Vitis vinifera VIT_18s0001g10780 – Succinate dehydrogenase subunit 5, mitochondrial [A5B894]

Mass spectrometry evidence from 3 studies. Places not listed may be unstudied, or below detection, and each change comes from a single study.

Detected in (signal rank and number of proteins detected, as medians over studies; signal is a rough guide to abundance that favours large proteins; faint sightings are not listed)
- berry skin (Vitis vinifera with Vitis labrusca): no. 280 of 820 (1 study)
- berry skin (Vitis vinifera with Vitis berlandieri with Vitis riparia): no. 340 of 1000 (1 study)
- berry skin: no. 420 of 1000 (1 study)
- young leaf: no. 710 of 2400 (1 study)
- young leaf (Vitis vinifera with Grapevine red blotch virus): no. 750 of 2400 (1 study)
- leaf petiole (Vitis vinifera with Grapevine red blotch virus): no. 1100 of 4000 (1 study)
- leaf: no. 930 of 2900 (1 study)
- berry mesocarp: no. 660 of 1400 (1 study)
- leaf petiole: no. 1100 of 3900 (1 study)
- leaf (Vitis vinifera with Grapevine red blotch virus): no. 1000 of 3000 (1 study)

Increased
- post-veraison vs pre-veraison, in berry mesocarp of Niagara Rosada grapevine: 4.9-fold (n=3)
- post-veraison vs veraison, in berry mesocarp of Niagara Rosada grapevine: 4.4-fold (n=3)